# Dynein light chain (DYNLL1) in Sus scrofa

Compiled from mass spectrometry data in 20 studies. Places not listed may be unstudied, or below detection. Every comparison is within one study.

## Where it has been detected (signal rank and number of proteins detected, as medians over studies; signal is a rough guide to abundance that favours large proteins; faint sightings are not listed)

- sperm [no. 27 of 1700 (1 study)]
- pancreatic ductal organoids [no. 170 of 8300 (1 study)]
- sperm [no. 170 of 1500 (2 studies, 48 to 280)]
- lung [no. 590 of 4200 (2 studies, 400 to 790)]
- articular cartilage [no. 220 of 520 (1 study)]
- pancreas [no. 1300 of 6500 (2 studies, 180 to 2500)]
- glomerulus [no. 620 of 1400 (1 study)]
- longissimus dorsi muscle [no. 1200 of 5100 (1 study)]
- lung [no. 570 of 920 (1 study)]
- artery [no. 900 of 2100 (1 study)]
- jejunum [no. 840 of 1300 (1 study)]
- IPEC-J2 cells (Sus scrofa with Salmonella enterica) [no. 1100 of 2100 (1 study)]
- breast [no. 1200 of 2200 (1 study)]
- endometrium [no. 2100 of 5100 (1 study)]
- right atrium [no. 2300 of 5200 (1 study)]
- granulosa cells [no. 1900 of 3100 (1 study)]
- anterior pituitary cells [no. 2800 of 6400 (1 study)]
- left atrium [no. 2600 of 5200 (1 study)]
- right ventricle [no. 2600 of 5000 (1 study)]
- left ventricle [no. 2600 of 5000 (1 study)]
- caudate nucleus [no. 3300 of 5100 (1 study)]